# PF3D7_0301300, Epoxide hydrolase 1 in Plasmodium falciparum

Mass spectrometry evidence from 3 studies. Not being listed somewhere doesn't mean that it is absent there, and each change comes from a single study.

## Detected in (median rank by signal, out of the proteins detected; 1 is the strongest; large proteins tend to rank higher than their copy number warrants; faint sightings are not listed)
  gametocytes	rank 2400 of 4700 (1 study)
  cultured cells	rank 2200 of 3800 (2 studies, 2100 to 2300)
  asexual blood stage (Plasmodium falciparum with Homo sapiens)	rank 3200 of 5900 (1 study)